Danio rerio ccdc25 – Coiled-coil domain-containing protein 25

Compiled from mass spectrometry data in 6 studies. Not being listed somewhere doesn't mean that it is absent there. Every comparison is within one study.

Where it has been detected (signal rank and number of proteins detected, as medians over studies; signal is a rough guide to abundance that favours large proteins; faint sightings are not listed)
- retina; #830 of 1300 (1 study)
- PAC2 cells; #2000 of 6400 (1 study)
- embryo; #2900 of 5700 (2 studies, 1500 to 4300)
- larval trunk; #3200 of 5700 (1 study)
- liver; #3300 of 5200 (1 study)

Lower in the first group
- day 28 (late stationary phase) vs day 4 (early exponential phase), in zebrafish PAC2 embryonic cell line cultured cells: 1.9× (n=3)
- day 18 (early stationary phase) vs day 7 (mid-exponential phase), in zebrafish PAC2 embryonic cell line cultured cells: 1.9× (n=3)